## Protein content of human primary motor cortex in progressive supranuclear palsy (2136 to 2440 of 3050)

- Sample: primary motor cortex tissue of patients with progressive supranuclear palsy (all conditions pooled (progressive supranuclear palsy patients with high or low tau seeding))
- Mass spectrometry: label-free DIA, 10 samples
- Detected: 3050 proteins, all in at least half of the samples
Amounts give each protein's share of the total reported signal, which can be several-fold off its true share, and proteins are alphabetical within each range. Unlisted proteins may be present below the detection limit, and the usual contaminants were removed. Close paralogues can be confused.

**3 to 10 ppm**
Alanyl-tRNA editing protein Aarsd1 (AARSD1); Palmitoyl-protein thioesterase ABHD10, mitochondrial (ABHD10); Phosphatidylserine lipase ABHD16A (ABHD16A); Active breakpoint cluster region-related protein (ABR); Complex I assembly factor ACAD9, mitochondrial (ACAD9); Acyl-coenzyme A thioesterase 2, mitochondrial (ACOT2); Acyl-coenzyme A thioesterase 8 (ACOT8); Long-chain-fatty-acid--CoA ligase 1 (ACSL1); Acyl-CoA synthetase short-chain family member 3, mitochondrial (ACSS3); Actin-related protein 3B (ACTR3B).
Axin interactor, dorsalization-associated protein (AIDA); A-kinase anchor protein 5 (AKAP5); Aldo-keto reductase family 1 member C3 (AKR1C3); AMP deaminase 2 (AMPD2); Acidic leucine-rich nuclear phosphoprotein 32 family member B (ANP32B); Annexin A3 (ANXA3); AP-1 complex subunit gamma-1 (AP1G1); Amyloid beta precursor protein binding family B member 1 (APBB1); MICOS complex subunit MIC27 (APOOL); DCC-interacting protein 13-beta (APPL2).
Coatomer subunit delta (ARCN1); ADP-ribosylation factor 5 (ARF5); Brefeldin A-inhibited guanine nucleotide-exchange protein 2 (ARFGEF2); Rho GTPase-activating protein 35 (ARHGAP35); Armadillo repeat-containing protein 10 (ARMC10); Arylsulfatase A (ARSA); Arylsulfatase B (ARSB); Arf-GAP with SH3 domain, ANK repeat and PH domain-containing protein 1 (ASAP1); Probable bifunctional dTTP/UTP pyrophosphatase/methyltransferase protein (ASMTL); Cysteine protease ATG4B (ATG4B).
Renin receptor (ATP6AP2); BRISC and BRCA1-A complex member 1 (BABAM1); Barrier-to-autointegration factor (BANF1); Branched-chain-amino-acid aminotransferase, cytosolic (BCAT1); Biglycan (BGN); Bleomycin hydrolase (BLMH); BLOC-1-related complex subunit 6 (BORCS6); Serine/threonine-protein kinase BRSK2 (BRSK2); UPF0235 protein C15orf40 (C15orf40); Complement C1q subcomponent subunit C (C1QC).
Phospholipid transfer protein C2CD2L (C2CD2L); Voltage-dependent calcium channel subunit alpha-2/delta-3 (CACNA2D3); Calretinin (CALB2); Calcium-binding and coiled-coil domain-containing protein 1 (CALCOCO1); Calcium/calmodulin-dependent protein kinase type IV (CAMK4); Calcium/calmodulin-dependent protein kinase kinase 2 (CAMKK2); Calmodulin-regulated spectrin-associated protein 1 (CAMSAP1); Calmodulin-regulated spectrin-associated protein 2 (CAMSAP2); F-actin-uncapping protein LRRC16A (CARMIL1); Cell division cycle and apoptosis regulator protein 1 (CCAR1).
Monocyte differentiation antigen CD14 (CD14); Cadherin EGF LAG seven-pass G-type receptor 2 (CELSR2); Centrin-2 (CETN2); Craniofacial development protein 1 (CFDP1); Chloride intracellular channel protein 1 (CLIC1); Collagen alpha-2(I) chain (COL1A2); Coatomer subunit gamma-1 (COPG1); COP9 signalosome complex subunit 3 (COPS3); Ubiquinone biosynthesis O-methyltransferase, mitochondrial (COQ3); Ceruloplasmin (CP).
Copine-4 (CPNE4); Protein disulfide isomerase CRELD1 (CRELD1); Cullin-2 (CUL2); Cullin-5 (CUL5); ATP-dependent RNA helicase DDX19A (DDX19A); ATP-dependent RNA helicase DDX39A (DDX39A); ATP-dependent RNA helicase DDX3X (DDX3X); Diacylglycerol kinase zeta (DGKZ); Dehydrogenase/reductase SDR family member 11 (DHRS11); GTP-binding protein Di-Ras1 (DIRAS1).
Disks large-associated protein 3 (DLGAP3); Disks large-associated protein 4 (DLGAP4); DnaJ homolog subfamily B member 6 (DNAJB6); DnaJ homolog subfamily C member 5 (DNAJC5); 5-hydroxymethyl-dUMP N-hydrolase (DNPH1); Dedicator of cytokinesis protein 3 (DOCK3); Dynein light chain Tctex-type 3 (DYNLT3); Enhancer of mRNA-decapping protein 3 (EDC3); EGF-like repeat and discoidin I-like domain-containing protein 3 (EDIL3); 116 kDa U5 small nuclear ribonucleoprotein component (EFTUD2).
Epidermal growth factor receptor (EGFR); Interferon-induced, double-stranded RNA-activated protein kinase (EIF2AK2); Eukaryotic translation initiation factor 3 subunit B (EIF3B); Eukaryotic translation initiation factor 3 subunit C-like protein (EIF3CL); Eukaryotic translation initiation factor 3 subunit D (EIF3D); Eukaryotic translation initiation factor 4E (EIF4E); ER membrane protein complex subunit 1 (EMC1); Protein 4.1 (EPB41); Extended synaptotagmin-2 (ESYT2); FAS-associated factor 2 (FAF2).
Oxaloacetate tautomerase FAHD2A, mitochondrial (FAHD2A); Constitutive coactivator of PPAR-gamma-like protein 1 (FAM120A); Constitutive coactivator of peroxisome proliferator-activated receptor gamma (FAM120B); Soluble lamin-associated protein of 75 kDa (FAM169A); Protein FAM219A (FAM219A); Protein FAM98B (FAM98B); Fermitin family homolog 2 (FERMT2); Four and a half LIM domains protein 3 (FHL3); Gamma-aminobutyric acid receptor subunit alpha-1 (GABRA1); Glutamate decarboxylase 1 (GAD1).
GTPase-activating protein and VPS9 domain-containing protein 1 (GAPVD1); Transcriptional repressor p66-beta (GATAD2B); Glycine amidinotransferase, mitochondrial (GATM); Grancalcin (GCA); PDZ domain-containing protein GIPC1 (GIPC1); Mannose-1-phosphate guanylyltransferase catalytic subunit beta (GMPPB); GMP reductase 1 (GMPR); Glypican-1 (GPC1); Glutamate receptor 1 (GRIA1); Glutamate receptor ionotropic, NMDA 1 (GRIN1).
Metabotropic glutamate receptor 5 (GRM5); Histone H2A type 2-B (H2AC21); Histidine--tRNA ligase, cytoplasmic (HARS1); HCLS1-associated protein X-1 (HAX1); Histone deacetylase 2 (HDAC2); E3 ubiquitin-protein ligase HECTD3 (HECTD3); E3 ubiquitin-protein ligase HECW2 (HECW2); 3-hydroxyisobutyryl-CoA hydrolase, mitochondrial (HIBCH); Huntingtin-interacting protein 1 (HIP1); Histamine N-methyltransferase (HNMT).
Hippocalcin-like protein 1 (HPCAL1); Huntingtin (HTT); Isoleucine--tRNA ligase, mitochondrial (IARS2); Intraflagellar transport protein 27 homolog (IFT27); Immunoglobulin kappa variable 2-28 (IGKV2-28); Immunoglobulin kappa variable 2D-26 (IGKV2D-26); Immunoglobulin kappa variable 3-20 (IGKV3-20); IgLON family member 5 (IGLON5); Immunoglobulin mu heavy chain (IGM); Protein turtle homolog B (IGSF9B).
Scaffold protein ILK (ILK); Importin-7 (IPO7); Ras GTPase-activating-like protein IQGAP1 (IQGAP1); Probable E3 ubiquitin-protein ligase IRF2BPL (IRF2BPL); E3 ubiquitin-protein ligase Itchy homolog (ITCH); Integrin beta-8 (ITGB8); Inosine triphosphate pyrophosphatase (ITPA); Isovaleryl-CoA dehydrogenase, mitochondrial (IVD); Junctional adhesion molecule C (JAM3); Jupiter microtubule associated homolog 2 (JPT2).
Lysine--tRNA ligase (KARS1); Potassium voltage-gated channel subfamily B member 1 (KCNB1); Potassium voltage-gated channel subfamily KQT member 2 (KCNQ2); Kinesin-1 heavy chain (KIF5B); GTPase KRas (KRAS); Kynurenine--oxoglutarate transaminase 1 (KYAT1); Trans-3-hydroxy-L-proline dehydratase (L3HYPDH); Leucine--tRNA ligase, cytoplasmic (LARS1); Probable D-lactate dehydrogenase, mitochondrial (LDHD); Protein lin-7 homolog A (LIN7A).
Serine/threonine-protein kinase LMTK2 (LMTK2); Protein LSM14 homolog B (LSM14B); Core histone macro-H2A.1 (MACROH2A1); MAP7 domain-containing protein 1 (MAP7D1); Serine/threonine-protein kinase MARK1 (MARK1); Membrane-bound acylglycerophosphatidylinositol O-acyltransferase MBOAT7 (MBOAT7); NADP-dependent malic enzyme (ME1); Methyl-CpG-binding protein 2 (MECP2); Multiple epidermal growth factor-like domains protein 9 (MEGF9); Microsomal glutathione S-transferase 1 (MGST1).
[F-actin]-monooxygenase MICAL3 (MICAL3); Multiple PDZ domain protein (MPDZ); Myosin phosphatase Rho-interacting protein (MPRIP); Maestro heat-like repeat-containing protein family member 1 (MROH1); Large ribosomal subunit protein mL50 (MRPL50); Large ribosomal subunit protein mL53 (MRPL53); Metallothionein-1A (MT1A); Metallothionein-1F (MT1F); Metallothionein-2 (MT2A); Interferon-induced GTP-binding protein Mx1 (MX1).
Myosin regulatory light polypeptide 9 (MYL9); Unconventional myosin-VI (MYO6); Neurobeachin (NBEA); Cytoplasmic protein NCK2 (NCK2); Neuroligin-2 (NLGN2); Nucleoside diphosphate kinase 3 (NME3); Nucleolar and coiled-body phosphoprotein 1 (NOLC1); BOS complex subunit NOMO3 (NOMO3); Non-POU domain-containing octamer-binding protein (NONO); Nucleolar protein 58 (NOP58).
Neurexin-3 (NRXN3); Nucleobindin-1 (NUCB1); Nuclear ubiquitous casein and cyclin-dependent kinase substrate 1 (NUCKS1); Nuclear pore complex protein Nup214 (NUP214); Neuronal tyrosine-phosphorylated phosphoinositide-3-kinase adapter 2 (NYAP2); PPP2R1A-PPP2R2A-interacting phosphatase regulator 1 (PABIR1); Phosphoprotein associated with glycosphingolipid-enriched microdomains 1 (PAG1); 28 kDa heat- and acid-stable phosphoprotein (PDAP1); Dual specificity calcium/calmodulin-dependent 3',5'-cyclic nucleotide phosphodiesterase 1A (PDE1A); 3-phosphoinositide-dependent protein kinase 1 (PDPK1).
Prefoldin subunit 1 (PFDN1); Phosphopentomutase (PGM2); Phosphoacetylglucosamine mutase (PGM3); Pleckstrin homology-like domain family B member 1 (PHLDB1); Phosphatidylinositol 3-kinase catalytic subunit type 3 (PIK3C3); Phosphatidylinositol 5-phosphate 4-kinase type-2 beta (PIP4K2B); Phosphatidylinositol transfer protein beta isoform (PITPNB); Phospholipid phosphatase-related protein type 4 (PLPPR4); Mitochondrial-processing peptidase subunit alpha (PMPCA); Pancreatic progenitor cell differentiation and proliferation factor (PPDPF).
Liprin-alpha-2 (PPFIA2); Protein phosphatase 1F (PPM1F); Serine/threonine-protein phosphatase PP1-gamma catalytic subunit (PPP1CC); Protein phosphatase 1 regulatory subunit 12B (PPP1R12B); Serine/threonine-protein phosphatase 2A catalytic subunit beta isoform (PPP2CB); Serine/threonine-protein phosphatase 2A 56 kDa regulatory subunit beta isoform (PPP2R5B); Serine/threonine-protein phosphatase 2A 56 kDa regulatory subunit epsilon isoform (PPP2R5E); cAMP-dependent protein kinase catalytic subunit alpha (PRKACA); Phosphoribosyl pyrophosphate synthase-associated protein 2 (PRPSAP2); Protein PRRC2B (PRRC2B).
Prostamide/prostaglandin F synthase (PRXL2B); PH and SEC7 domain-containing protein 1 (PSD); Proteasome subunit alpha type-2 (PSMA2); 26S proteasome non-ATPase regulatory subunit 12 (PSMD12); Receptor-type tyrosine-protein phosphatase alpha (PTPRA); R3H domain-containing protein 2 (R3HDM2); Ras-related protein Rab-12 (RAB12); Ras-related protein Rab-1B (RAB1B); Ras-related protein Rab-39A (RAB39A); Rab3 GTPase-activating protein non-catalytic subunit (RAB3GAP2).
Geranylgeranyl transferase type-2 subunit beta (RABGGTB); Ras-related protein Rap-2a (RAP2A); Ras GTPase-activating protein 1 (RASA1); Reticulocalbin-2 (RCN2); CapZ-interacting protein (RCSD1); Retinol dehydrogenase 14 (RDH14); Chaperone Ric-8A (RIC8A); Regulating synaptic membrane exocytosis protein 1 (RIMS1); RING finger protein 214 (RNF214); RNA-binding protein with serine-rich domain 1 (RNPS1).
Replication protein A 70 kDa DNA-binding subunit (RPA1); Small ribosomal subunit protein uS15 (RPS13); Small ribosomal subunit protein uS19 (RPS15); Small ribosomal subunit protein eS17 (RPS17); Ribosomal protein S6 kinase alpha-2 (RPS6KA2); Protein S100-A1 (S100A1); Protein S100-A8 (S100A8); Serum amyloid A-1 protein (SAA1); Serum amyloid A-2 protein (SAA2); SAP30-binding protein (SAP30BP).
Small COPII coat GTPase SAR1B (SAR1B); Sec1 family domain-containing protein 1 (SCFD1); Selenocysteine lyase (SCLY); Sodium channel protein type 2 subunit alpha (SCN2A); Protein scribble homolog (SCRIB); Secernin-2 (SCRN2); Serine dehydratase-like (SDSL); Protein SEC13 homolog (SEC13); Nucleoporin SEH1 (SEH1L); Septin-6 (SEPTIN6).
Plasma protease C1 inhibitor (SERPING1); N-sulphoglucosamine sulphohydrolase (SGSH); Serine/threonine-protein kinase SIK3 (SIK3); Long-chain fatty acid transport protein 4 (SLC27A4); Band 3 anion transport protein (SLC4A1); Sodium-driven chloride bicarbonate exchanger (SLC4A10); Large neutral amino acids transporter small subunit 1 (SLC7A5); Synaptosomal-associated protein 23 (SNAP23); Sorting nexin-4 (SNX4); Sepiapterin reductase (SPR).
Sprouty-related, EVH1 domain-containing protein 1 (SPRED1); Signal recognition particle 14 kDa protein (SRP14); Protein phosphatase Slingshot homolog 1 (SSH1); Serine/threonine-protein kinase 32C (STK32C); Stomatin (STOM); Striatin-3 (STRN3); Syntaxin-4 (STX4); Syntaxin-6 (STX6); Syntaxin-binding protein 3 (STXBP3); Succinate--CoA ligase [GDP-forming] subunit beta, mitochondrial (SUCLG2).
Small ubiquitin-related modifier 2 (SUMO2); Small ubiquitin-related modifier 3 (SUMO3); Nesprin-1 (SYNE1); Synaptojanin-2-binding protein (SYNJ2BP); TGF-beta-activated kinase 1 and MAP3K7-binding protein 1 (TAB1); Threonine--tRNA ligase 1, cytoplasmic (TARS1); TBC1 domain family member 24 (TBC1D24); TBC1 domain family member 5 (TBC1D5); T-complex protein 11-like protein 1 (TCP11L1); Transforming growth factor beta-1-induced transcript 1 protein (TGFB1I1).
Nucleolysin TIAR (TIAL1); Mitochondrial import inner membrane translocase subunit TIM44 (TIMM44); TIP41-like protein (TIPRL); Thioredoxin-related transmembrane protein 4 (TMX4); Tensin-2 (TNS2); Tropomyosin alpha-1 chain (TPM1); Taperin (TPRN); E3 ubiquitin-protein ligase TRIM9 (TRIM9); Triple functional domain protein (TRIO); Translin (TSN).
Testis-specific Y-encoded-like protein 1 (TSPYL1); Thiosulfate sulfurtransferase (TST); Tetratricopeptide repeat protein 9C (TTC9C); Thioredoxin reductase 1, cytoplasmic (TXNRD1); SUMO-activating enzyme subunit 2 (UBA2); Ubiquitin conjugation factor E4 A (UBE4A); E3 ubiquitin-protein ligase UBR4 (UBR4); Ubiquitin carboxyl-terminal hydrolase 10 (USP10); Intermembrane lipid transfer protein VPS13C (VPS13C); Vacuolar protein sorting-associated protein 4B (VPS4B).
Vacuolar protein sorting-associated protein 51 homolog (VPS51); V-set and immunoglobulin domain-containing protein 4 (VSIG4); Exportin-7 (XPO7); Zinc finger RNA-binding protein (ZFR); Protein ZNRD2 (ZNRD2).